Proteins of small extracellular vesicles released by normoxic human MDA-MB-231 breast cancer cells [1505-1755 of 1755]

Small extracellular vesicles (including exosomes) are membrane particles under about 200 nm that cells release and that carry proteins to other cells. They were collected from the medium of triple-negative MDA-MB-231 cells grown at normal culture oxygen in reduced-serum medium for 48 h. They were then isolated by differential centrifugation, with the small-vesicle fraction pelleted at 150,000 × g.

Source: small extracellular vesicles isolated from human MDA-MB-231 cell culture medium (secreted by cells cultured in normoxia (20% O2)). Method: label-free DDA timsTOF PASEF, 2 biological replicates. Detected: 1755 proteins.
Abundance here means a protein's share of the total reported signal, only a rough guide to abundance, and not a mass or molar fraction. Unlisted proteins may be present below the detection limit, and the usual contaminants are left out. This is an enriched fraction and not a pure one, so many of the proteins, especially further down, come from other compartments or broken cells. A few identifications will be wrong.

| symbol | name | amount (ppm) | seen in | annotated in |
| --- | --- | --- | --- | --- |
| U2AF2 | Splicing factor U2AF 65 kDa subunit | 8.3 | 2/2 | nucleus |
| KLC2 | Kinesin light chain 2 | 8.3 | 1/2 | cytoplasm and cytoskeleton |
| SH3BGRL | Adapter SH3BGRL | 8.3 | 1/2 | cytoplasm and cytosol |
| SCCPDH | Saccharopine dehydrogenase-like oxidoreductase | 8.3 | 1/2 |  |
| IDH3A | Isocitrate dehydrogenase [NAD] subunit alpha, mitochondrial | 8.3 | 1/2 | mitochondrion |
| MYLK | Myosin light chain kinase, smooth muscle | 8.2 | 1/2 | cytoplasm and cell projection |
| GMDS | GDP-mannose 4,6 dehydratase | 8.2 | 1/2 |  |
| ARF1/ARF3 | ADP-ribosylation factor 1 | 8.2 | 2/2 | Golgi and synapse |
| DKC1 | H/ACA ribonucleoprotein complex subunit DKC1 | 8.1 | 1/2 | nucleus and nucleolus |
| PRKAR1A | cAMP-dependent protein kinase type I-alpha regulatory subunit | 8.1 | 1/2 | cell membrane |
| CIAO1 | Probable cytosolic iron-sulfur protein assembly protein CIAO1 | 8.1 | 1/2 | cytoplasm |
| KYNU | Kynureninase | 8.1 | 1/2 | cytoplasm and cytosol |
| ARHGAP18 | Rho GTPase-activating protein 18 | 8.1 | 1/2 | cytoplasm |
| PIP5K1A | Phosphatidylinositol 4-phosphate 5-kinase type-1 alpha | 8 | 1/2 | cell membrane and cytoplasm |
| CASP3 | Caspase-3 | 8 | 2/2 | cytoplasm |
| TMEM33 | Transmembrane protein 33 | 8 | 1/2 | endoplasmic reticulum and melanosome |
| CHMP5 | Charged multivesicular body protein 5 | 8 | 2/2 | cytoplasm and cytosol |
| PLTP | Phospholipid transfer protein | 7.9 | 1/2 | secreted and nucleus |
| WDR45B | WD repeat domain phosphoinositide-interacting protein 3 | 7.9 | 1/2 | preautophagosomal structure and lysosome |
| PRKAR2A | cAMP-dependent protein kinase type II-alpha regulatory subunit | 7.9 | 1/2 | cytoplasm and cell membrane |
| U2SURP | U2 snRNP-associated SURP motif-containing protein | 7.9 | 1/2 | nucleus |
| CHORDC1 | Cysteine and histidine-rich domain-containing protein 1 | 7.9 | 2/2 |  |
| MBNL1 | Muscleblind-like protein 1 | 7.9 | 1/2 | nucleus and cytoplasm |
| EIF2B4 | Translation initiation factor eIF2B subunit delta | 7.9 | 1/2 | cytoplasm and cytosol |
| GABARAPL2 | Gamma-aminobutyric acid receptor-associated protein-like 2 | 7.8 | 1/2 | cytoplasmic vesicle and autophagosome |
| SEC22B | Vesicle-trafficking protein SEC22b | 7.8 | 2/2 | endoplasmic reticulum and Golgi |
| PITPNB | Phosphatidylinositol transfer protein beta isoform | 7.8 | 1/2 | Golgi and endoplasmic reticulum |
| NCKAP1 | Nck-associated protein 1 | 7.7 | 1/2 | cell membrane and cell projection |
| PPT1 | Palmitoyl-protein thioesterase 1 | 7.7 | 1/2 | lysosome and secreted |
| COL4A2 | Collagen alpha-2(IV) chain | 7.7 | 1/2 | secreted and extracellular space |
| TEX264 | Testis-expressed protein 264 | 7.6 | 1/2 | endoplasmic reticulum and cytoplasmic vesicle |
| AK1 | Adenylate kinase isoenzyme 1 | 7.5 | 1/2 | cytoplasm |
| ARL2 | ADP-ribosylation factor-like protein 2 | 7.5 | 1/2 | mitochondrion and cytoplasm |
| UROD | Uroporphyrinogen decarboxylase | 7.5 | 1/2 | cytoplasm and cytosol |
| EIF3H | Eukaryotic translation initiation factor 3 subunit H | 7.4 | 1/2 | cytoplasm |
| EFR3A | Protein EFR3 homolog A | 7.4 | 1/2 | cell membrane and cytoplasm |
| ETF1 | Eukaryotic peptide chain release factor subunit 1 | 7.4 | 2/2 | cytoplasm |
| EIF5B | Eukaryotic translation initiation factor 5B | 7.4 | 1/2 | cytoplasm |
| SERPINB6 | Serpin B6 | 7.4 | 2/2 | cytoplasm |
| NUCKS1 | Nuclear ubiquitous casein and cyclin-dependent kinase substrate 1 | 7.4 | 1/2 | nucleus and chromosome |
| FAF2 | FAS-associated factor 2 | 7.3 | 1/2 | cytoplasm and lipid droplet |
| FUCA2 | Plasma alpha-L-fucosidase | 7.3 | 1/2 | secreted |
| STX10 | Syntaxin-10 | 7.3 | 1/2 | Golgi |
| CSNK2B | Casein kinase II subunit beta | 7.3 | 1/2 | nucleus |
| PCYOX1 | Prenylcysteine oxidase 1 | 7.2 | 1/2 | lysosome |
| ALDH18A1 | Delta-1-pyrroline-5-carboxylate synthase | 7.2 | 1/2 | mitochondrion |
| KEAP1 | Kelch-like ECH-associated protein 1 | 7.2 | 1/2 | cytoplasm and nucleus |
| SLC35E1 | Solute carrier family 35 member E1 | 7.2 | 1/2 | membrane |
| HDAC2 | Histone deacetylase 2 | 7.1 | 1/2 | nucleus and cytoplasm |
| NRBP1 | Nuclear receptor-binding protein | 7.1 | 1/2 | cytoplasm and cell cortex |
| PHF5A | PHD finger-like domain-containing protein 5A | 7.1 | 1/2 | nucleus |
| DOCK10 | Dedicator of cytokinesis protein 10 | 7.1 | 1/2 | nucleus and cytoplasm |
| PES1 | Pescadillo homolog | 7 | 1/2 | nucleus and nucleolus |
| SF3B2 | Splicing factor 3B subunit 2 | 7 | 1/2 | nucleus |
| PRPF40A | Pre-mRNA-processing factor 40 homolog A | 7 | 1/2 | nucleus |
| DTD1 | D-aminoacyl-tRNA deacylase 1 | 7 | 1/2 | nucleus and cytoplasm |
| MKI67 | Proliferation marker protein Ki-67 | 7 | 1/2 | chromosome and nucleus |
| EIF4G2 | Eukaryotic translation initiation factor 4 gamma 2 | 7 | 1/2 |  |
| COPZ1 | Coatomer subunit zeta-1 | 6.9 | 2/2 | cytoplasm and Golgi |
| EXOSC3 | Exosome complex component RRP40 | 6.9 | 1/2 | cytoplasm and nucleus |
| MYO10 | Unconventional myosin-X | 6.9 | 1/2 | cytoplasm and cytosol |
| ACY1 | Aminoacylase-1 | 6.8 | 1/2 | cytoplasm |
| EMB | Embigin | 6.8 | 1/2 | cell membrane and synapse |
| PPP2R5D | Serine/threonine-protein phosphatase 2A 56 kDa regulatory subunit delta isoform | 6.8 | 2/2 | cytoplasm and nucleus |
| SHISA4 | Protein shisa-4 | 6.8 | 1/2 | membrane |
| SLC39A3 | Zinc transporter ZIP3 | 6.7 | 1/2 | cell membrane and apical cell membrane |
| IPO9 | Importin-9 | 6.7 | 1/2 | cytoplasm and nucleus |
| DCTN2 | Dynactin subunit 2 | 6.7 | 1/2 | cytoplasm and cytoskeleton |
| OTUB1 | Ubiquitin thioesterase OTUB1 | 6.7 | 1/2 | cytoplasm |
| BCAS2 | Pre-mRNA-splicing factor SPF27 | 6.6 | 1/2 | nucleus and nucleolus |
| EIF5 | Eukaryotic translation initiation factor 5 | 6.6 | 1/2 | cytoplasm |
| NTN4 | Netrin-4 | 6.6 | 1/2 | secreted and extracellular space |
| FARSA | Phenylalanine--tRNA ligase alpha subunit | 6.6 | 2/2 | cytoplasm |
| MEAK7 | MTOR-associated protein MEAK7 | 6.5 | 1/2 | membrane and cytoplasm |
| RABGGTB | Geranylgeranyl transferase type-2 subunit beta | 6.5 | 1/2 |  |
| IPO5 | Importin-5 | 6.4 | 1/2 | cytoplasm and nucleus |
| SPR | Sepiapterin reductase | 6.4 | 1/2 | cytoplasm |
| ARL8A | ADP-ribosylation factor-like protein 8A | 6.3 | 1/2 | late endosome membrane and lysosome |
| PHKB | Phosphorylase b kinase regulatory subunit beta | 6.3 | 1/2 | cell membrane |
| ARL3 | ADP-ribosylation factor-like protein 3 | 6.2 | 1/2 | Golgi and cytoplasm |
| KIF20B | Kinesin-like protein KIF20B | 6.2 | 2/2 | nucleus and cytoplasm |
| ACBD3 | Golgi resident protein GCP60 | 6.2 | 1/2 | Golgi and mitochondrion |
| CTSC | Dipeptidyl peptidase 1 | 6.2 | 1/2 | lysosome |
| DEK | Protein DEK | 6.2 | 1/2 | nucleus |
| MOGS | Mannosyl-oligosaccharide glucosidase | 6.2 | 1/2 | endoplasmic reticulum |
| SLC12A4 | Solute carrier family 12 member 4 | 6.2 | 1/2 | cell membrane |
| LPCAT1 | Lysophosphatidylcholine acyltransferase 1 | 6.1 | 1/2 | endoplasmic reticulum and Golgi |
| UBE2S | Ubiquitin-conjugating enzyme E2 S | 6.1 | 2/2 |  |
| NAXE | NAD(P)H-hydrate epimerase | 6.1 | 1/2 | mitochondrion and secreted |
| TOMM40 | Mitochondrial import receptor subunit TOM40 homolog | 6 | 1/2 | mitochondrion |
| PGRMC1 | Membrane-associated progesterone receptor component 1 | 6 | 1/2 | microsome membrane and smooth endoplasmic reticulum membrane |
| SNX33 | Sorting nexin-33 | 6 | 1/2 | cytoplasm and cytosol |
| CRTAP | Cartilage-associated protein | 6 | 1/2 | secreted and extracellular space |
| TRMT112 | Multifunctional methyltransferase subunit TRM112-like protein | 6 | 1/2 | nucleus and nucleoplasm |
| PSAP | Prosaposin | 5.9 | 1/2 | lysosome and secreted |
| TK1 | Thymidine kinase, cytosolic | 5.9 | 1/2 | cytoplasm |
| LYPLA2 | Acyl-protein thioesterase 2 | 5.9 | 1/2 | cytoplasm |
| SF3A1 | Splicing factor 3A subunit 1 | 5.9 | 1/2 | nucleus |
| PSMG1 | Proteasome assembly chaperone 1 | 5.9 | 1/2 | cytoplasm and endoplasmic reticulum |
| CAPN7 | Calpain-7 | 5.8 | 1/2 | nucleus |
| FRMD6 | FERM domain-containing protein 6 | 5.8 | 1/2 | cytoplasm and cell membrane |
| TSKU | Tsukushi | 5.8 | 1/2 | secreted |
| DNAJB6 | DnaJ homolog subfamily B member 6 | 5.8 | 1/2 | cytoplasm and perinuclear region |
| LAMB3 | Laminin subunit beta-3 | 5.7 | 1/2 | secreted and extracellular space |
| ACADM | Medium-chain specific acyl-CoA dehydrogenase, mitochondrial | 5.7 | 1/2 | mitochondrion |
| APH1A | Gamma-secretase subunit APH-1A | 5.7 | 1/2 | endoplasmic reticulum and Golgi |
| RPF2 | Ribosome production factor 2 homolog | 5.7 | 1/2 | nucleus and nucleolus |
| PRDX5 | Peroxiredoxin-5, mitochondrial | 5.6 | 1/2 | mitochondrion and cytoplasm |
| BCR/ABR | Breakpoint cluster region protein | 5.6 | 1/2 | postsynaptic density and cell projection |
| UBQLN4/UBQLN1 | Ubiquilin-4 | 5.6 | 1/2 | nucleus and cytoplasm |
| POFUT1 | GDP-fucose protein O-fucosyltransferase 1 | 5.6 | 2/2 | endoplasmic reticulum |
| RBM14 | RNA-binding protein 14 | 5.5 | 1/2 | nucleus and nucleolus |
| NUMB | Protein numb homolog | 5.5 | 2/2 | cell membrane and endosome membrane |
| MRPL22 | Large ribosomal subunit protein uL22m | 5.5 | 1/2 | mitochondrion |
| BRIX1 | Ribosome biogenesis protein BRX1 homolog | 5.5 | 1/2 | nucleus and nucleolus |
| TSR1 | Pre-rRNA-processing protein TSR1 homolog | 5.4 | 1/2 | nucleus and nucleolus |
| ADISSP | Adipose-secreted signaling protein | 5.4 | 2/2 | secreted |
| PABPN1 | Polyadenylate-binding protein 2 | 5.4 | 1/2 | nucleus and cytoplasm |
| PGLS | 6-phosphogluconolactonase | 5.3 | 1/2 | cytoplasm |
| GPHN | Gephyrin | 5.3 | 1/2 | postsynaptic cell membrane and cell membrane |
| CHCHD3 | MICOS complex subunit MIC19 | 5.3 | 1/2 | mitochondrion and cytoplasm |
| GALK1 | Galactokinase | 5.3 | 1/2 |  |
| SEC23B | Protein transport protein Sec23B | 5.2 | 1/2 | cytoplasmic vesicle and copii-coated vesicle membrane |
| REEP5 | Receptor expression-enhancing protein 5 | 5.2 | 1/2 | endoplasmic reticulum and sarcoplasmic reticulum membrane |
| COX6B1 | Cytochrome c oxidase subunit 6B1 | 5.2 | 1/2 | mitochondrion |
| CBFB | Core-binding factor subunit beta | 5.2 | 1/2 | nucleus |
| TUBB2B | Tubulin beta-2B chain | 5.2 | 1/2 | cytoplasm and cytoskeleton |
| YTHDF3/YTHDF1 | YTH domain-containing family protein 3 | 5.1 | 1/2 | cytoplasm and cytosol |
| TMED4 | Transmembrane emp24 domain-containing protein 4 | 5.1 | 1/2 | endoplasmic reticulum |
| TJP1 | Tight junction protein 1 | 5.1 | 1/2 | cell membrane and cell junction |
| DIS3 | Exosome complex exonuclease RRP44 | 5.1 | 1/2 | cytoplasm and nucleus |
| MET | Hepatocyte growth factor receptor | 5 | 1/2 | membrane and secreted |
| GNS | N-acetylglucosamine-6-sulfatase | 5 | 1/2 | lysosome |
| PSAT1 | Phosphoserine aminotransferase | 5 | 1/2 |  |
| WASF2 | Actin-binding protein WASF2 | 5 | 1/2 | cytoplasm and cytoskeleton |
| PRKCD | Protein kinase C delta type | 4.9 | 1/2 | cytoplasm and perinuclear region |
| TSNAX | Translin-associated protein X | 4.9 | 1/2 | cytoplasm and perinuclear region |
| KYAT3 | Kynurenine--oxoglutarate transaminase 3 | 4.9 | 1/2 |  |
| CHRDL1 | Chordin-like protein 1 | 4.8 | 1/2 | secreted |
| CYP51A1 | Lanosterol 14-alpha demethylase | 4.8 | 1/2 | endoplasmic reticulum and microsome membrane |
| SLC9A1 | Sodium/hydrogen exchanger 1 | 4.8 | 1/2 | cell membrane and basolateral cell membrane |
| XRN2 | 5'-3' exoribonuclease 2 | 4.8 | 1/2 | nucleus and nucleolus |
| SLIRP | SRA stem-loop-interacting RNA-binding protein, mitochondrial | 4.8 | 1/2 | mitochondrion and nucleus |
| IL18 | Interleukin-18 | 4.7 | 1/2 | cytoplasm and cytosol |
| BLVRA | Biliverdin reductase A | 4.7 | 1/2 | cytoplasm and cytosol |
| RELA | Transcription factor p65 | 4.7 | 1/2 | nucleus and cytoplasm |
| SNX6 | Sorting nexin-6 | 4.7 | 1/2 | early endosome and early endosome membrane |
| VAMP4 | Vesicle-associated membrane protein 4 | 4.7 | 1/2 | Golgi |
| DCTN1 | Dynactin subunit 1 | 4.6 | 1/2 | cytoplasm and cytoskeleton |
| ARRDC3 | Arrestin domain-containing protein 3 | 4.6 | 1/2 | cytoplasm and cell membrane |
| OGN | Mimecan | 4.6 | 1/2 | secreted and extracellular space |
| KIF2A | Kinesin-like protein KIF2A | 4.6 | 1/2 | cytoplasm and cytoskeleton |
| CORO7 | Coronin-7 | 4.6 | 1/2 | Golgi and cytoplasmic vesicle |
| MANF | Mesencephalic astrocyte-derived neurotrophic factor | 4.5 | 1/2 | secreted and endoplasmic reticulum |
| SEC62 | Translocation protein SEC62 | 4.5 | 1/2 | endoplasmic reticulum |
| GRSF1 | G-rich sequence factor 1 | 4.5 | 1/2 | mitochondrion and cytoplasm |
| UQCRC2 | Cytochrome b-c1 complex subunit 2, mitochondrial | 4.4 | 1/2 | mitochondrion |
| ZMPSTE24 | CAAX prenyl protease 1 homolog | 4.4 | 1/2 | endoplasmic reticulum and nucleus |
| RPLP1 | Large ribosomal subunit protein P1 | 4.4 | 1/2 |  |
| PRCP | Lysosomal Pro-X carboxypeptidase | 4.3 | 1/2 | lysosome |
| UNC13D | Protein unc-13 homolog D | 4.3 | 1/2 | cytoplasm and membrane |
| PDLIM1 | PDZ and LIM domain protein 1 | 4.3 | 1/2 | cytoplasm and cytoskeleton |
| EPHX1 | Epoxide hydrolase 1 | 4.3 | 1/2 | microsome membrane and endoplasmic reticulum |
| RRM1 | Ribonucleoside-diphosphate reductase large subunit | 4.3 | 1/2 | cytoplasm |
| CCNYL1 | Cyclin-Y-like protein 1 | 4.3 | 1/2 | cell membrane |
| TIMM8A | Mitochondrial import inner membrane translocase subunit Tim8 A | 4.3 | 1/2 | mitochondrion |
| MAPRE1 | Microtubule-associated protein RP/EB family member 1 | 4.2 | 1/2 | cytoplasm and cytoskeleton |
| DHX30 | ATP-dependent RNA helicase DHX30 | 4.2 | 1/2 | cytoplasm and mitochondrion |
| TTLL12 | Tubulin--tyrosine ligase-like protein 12 | 4.2 | 1/2 | cytoplasm and midbody |
| COPS2 | COP9 signalosome complex subunit 2 | 4.2 | 1/2 | cytoplasm and nucleus |
| NSDHL | Sterol-4-alpha-carboxylate 3-dehydrogenase, decarboxylating | 4.2 | 1/2 | endoplasmic reticulum and lipid droplet |
| MAPK1 | Mitogen-activated protein kinase 1 | 4.2 | 1/2 | cytoplasm and cytoskeleton |
| UPF1 | Regulator of nonsense transcripts 1 | 4 | 1/2 | cytoplasm and p-body |
| JCHAIN | Immunoglobulin J chain | 3.9 | 1/2 | secreted |
| PNPT1 | Polyribonucleotide nucleotidyltransferase 1, mitochondrial | 3.9 | 1/2 | cytoplasm and mitochondrion |
| DBNL | Drebrin-like protein | 3.9 | 1/2 | cytoplasm and cytoskeleton |
| RO60 | RNA-binding protein RO60 | 3.9 | 1/2 | cytoplasm |
| ETFA | Electron transfer flavoprotein subunit alpha, mitochondrial | 3.8 | 1/2 | mitochondrion |
| WDR6 | tRNA (34-2'-O)-methyltransferase regulator WDR6 | 3.8 | 1/2 | cytoplasm |
| GNE | Bifunctional UDP-N-acetylglucosamine 2-epimerase/N-acetylmannosamine kinase | 3.8 | 1/2 | cytoplasm and cytosol |
| GPAT3 | Glycerol-3-phosphate acyltransferase 3 | 3.8 | 1/2 | endoplasmic reticulum |
| CCDC47 | PAT complex subunit CCDC47 | 3.8 | 1/2 | endoplasmic reticulum and rough endoplasmic reticulum membrane |
| DNAH8 | Dynein axonemal heavy chain 8 | 3.8 | 1/2 | cytoplasm and cytoskeleton |
| GLS | Glutaminase kidney isoform, mitochondrial | 3.8 | 1/2 | mitochondrion and cytoplasm |
| NSUN2 | RNA cytosine C(5)-methyltransferase NSUN2 | 3.8 | 1/2 | nucleus and nucleolus |
| NHLRC2 | NHL repeat-containing protein 2 | 3.8 | 1/2 | cytoplasm and cytosol |
| TOR1A | Torsin-1A | 3.7 | 1/2 | endoplasmic reticulum and nucleus |
| EXOC4 | Exocyst complex component 4 | 3.7 | 1/2 | midbody and midbody ring |
| NAGLU | Alpha-N-acetylglucosaminidase | 3.7 | 1/2 | lysosome |
| OGDH | 2-oxoglutarate dehydrogenase complex component E1 | 3.6 | 1/2 | mitochondrion and nucleus |
| STAM2 | Signal transducing adapter molecule 2 | 3.6 | 1/2 | cytoplasm and early endosome membrane |
| CUTA | Protein CutA | 3.6 | 1/2 |  |
| TPBG | Trophoblast glycoprotein | 3.6 | 1/2 | cell membrane |
| MVD | Diphosphomevalonate decarboxylase | 3.6 | 1/2 | cytoplasm |
| WDR48 | WD repeat-containing protein 48 | 3.6 | 1/2 | nucleus and cytoplasm |
| LIMA1 | LIM domain and actin-binding protein 1 | 3.6 | 1/2 | cytoplasm and cell junction |
| COPS4 | COP9 signalosome complex subunit 4 | 3.6 | 1/2 | cytoplasm and nucleus |
| EMG1 | Ribosomal RNA small subunit methyltransferase NEP1 | 3.6 | 1/2 | nucleus and nucleolus |
| ARFIP1 | Arfaptin-1 | 3.6 | 1/2 | Golgi |
| PDGFC | Platelet-derived growth factor C | 3.5 | 1/2 | cytoplasm and cytosol |
| AIDA | Axin interactor, dorsalization-associated protein | 3.5 | 1/2 |  |
| PTPN1 | Tyrosine-protein phosphatase non-receptor type 1 | 3.5 | 1/2 | endoplasmic reticulum |
| CAPRIN1 | Caprin-1 | 3.4 | 1/2 | cytoplasm and cytoplasmic ribonucleoprotein granule |
| BAG5 | BAG family molecular chaperone regulator 5 | 3.4 | 1/2 |  |
| LACTB2 | Endoribonuclease LACTB2 | 3.4 | 1/2 | mitochondrion |
| NUP188 | Nucleoporin NUP188 | 3.3 | 1/2 | nucleus and nuclear pore complex |
| KLC1 | Kinesin light chain 1 | 3.3 | 1/2 | cell projection and growth cone |
| UNC45A | Protein unc-45 homolog A | 3.3 | 1/2 | cytoplasm and perinuclear region |
| PAFAH1B2 | Platelet-activating factor acetylhydrolase IB subunit alpha2 | 3.3 | 1/2 | cytoplasm |
| RAB27B | Ras-related protein Rab-27B | 3.3 | 1/2 | membrane and late endosome |
| USP5 | Ubiquitin carboxyl-terminal hydrolase 5 | 3.2 | 1/2 | cytoplasm and stress granule |
| STAU1 | Double-stranded RNA-binding protein Staufen homolog 1 | 3.2 | 1/2 | cytoplasm and rough endoplasmic reticulum |
| AZGP1 | Zinc-alpha-2-glycoprotein | 3.2 | 1/2 | secreted |
| GLA | Alpha-galactosidase A | 3.2 | 1/2 | lysosome |
| STK4 | Serine/threonine-protein kinase 4 | 3.2 | 1/2 | cytoplasm and nucleus |
| PLCB3 | 1-phosphatidylinositol 4,5-bisphosphate phosphodiesterase beta-3 | 3.1 | 1/2 | cytoplasm and membrane |
| DSP | Desmoplakin | 3.1 | 1/2 | cell junction and desmosome |
| MYO6 | Unconventional myosin-VI | 3.1 | 1/2 | Golgi and nucleus |
| ME2 | NAD-dependent malic enzyme, mitochondrial | 3.1 | 1/2 | mitochondrion |
| SRSF4 | Serine/arginine-rich splicing factor 4 | 3.1 | 1/2 | nucleus |
| ROR1 | Inactive tyrosine-protein kinase transmembrane receptor ROR1 | 3.1 | 1/2 | membrane and cell projection |
| CHMP3 | Charged multivesicular body protein 3 | 3 | 1/2 | cytoplasm and cytosol |
| ABCF2 | ATP-binding cassette sub-family F member 2 | 3 | 1/2 |  |
| ATAD3A | ATPase family AAA domain-containing protein 3A | 2.8 | 1/2 | mitochondrion |
| BCAT1 | Branched-chain-amino-acid aminotransferase, cytosolic | 2.8 | 1/2 | cytoplasm |
| PSME3 | Proteasome activator complex subunit 3 | 2.8 | 1/2 | nucleus and cytoplasm |
| KIF2C | Kinesin-like protein KIF2C | 2.8 | 1/2 | cytoplasm and cytoskeleton |
| RNASET2 | Ribonuclease T2 | 2.8 | 1/2 | secreted and lysosome |
| TNS2/TNS3/TNS1 | Tensin-2 | 2.7 | 1/2 | cell junction and focal adhesion |
| TRAPPC3 | Trafficking protein particle complex subunit 3 | 2.7 | 1/2 | Golgi and endoplasmic reticulum |
| NOMO1/NOMO3/NOMO2 | BOS complex subunit NOMO1 | 2.5 | 1/2 | endoplasmic reticulum |
| ADRM1 | Proteasomal ubiquitin receptor ADRM1 | 2.5 | 1/2 | cytoplasm and nucleus |
| OGT | UDP-N-acetylglucosamine--peptide N-acetylglucosaminyltransferase 110 kDa subunit | 2.5 | 1/2 | nucleus and cytoplasm |
| NUP93 | Nuclear pore complex protein Nup93 | 2.4 | 1/2 | nucleus and nuclear pore complex |
| NCAPH | Condensin complex subunit 2 | 2.3 | 1/2 | nucleus and cytoplasm |
| WDR36 | WD repeat-containing protein 36 | 2.3 | 1/2 | nucleus and nucleolus |
| ATP11C | Phospholipid-transporting ATPase IG | 2.3 | 1/2 | cell membrane and endoplasmic reticulum |
| MCM3 | DNA replication licensing factor MCM3 | 2.3 | 1/2 | nucleus and chromosome |
| TAX1BP3 | Tax1-binding protein 3 | 2.2 | 1/2 | cytoplasm and nucleus |
| NUP43 | Nucleoporin Nup43 | 2.2 | 1/2 | chromosome and centromere |
| AMPD2 | AMP deaminase 2 | 2.1 | 1/2 |  |
| PLBD2 | Putative phospholipase B-like 2 | 2 | 1/2 | lysosome |
| ACADVL | Very long-chain specific acyl-CoA dehydrogenase, mitochondrial | 1.9 | 1/2 | mitochondrion |
| BCS1L | Mitochondrial chaperone BCS1 | 1.7 | 1/2 | mitochondrion |
| NUDT4/NUDT4B/NUDT11/… | Diphosphoinositol polyphosphate phosphohydrolase 2 | 1.5 | 1/2 | cytoplasm |
| RAF1 | RAF proto-oncogene serine/threonine-protein kinase | 1.4 | 1/2 | cytoplasm and cell membrane |
| ATXN10 | Ataxin-10 | 1.4 | 1/2 | cytoplasm and perinuclear region |
| PRDX3 | Thioredoxin-dependent peroxide reductase, mitochondrial | 1.4 | 1/2 | mitochondrion and cytoplasm |
| HDGF | Hepatoma-derived growth factor | 1 | 1/2 | nucleus and cytoplasm |
| PLK1 | Serine/threonine-protein kinase PLK1 | 0.97 | 1/2 | nucleus and chromosome |
| RFC2 | Replication factor C subunit 2 | 0.84 | 1/2 | nucleus |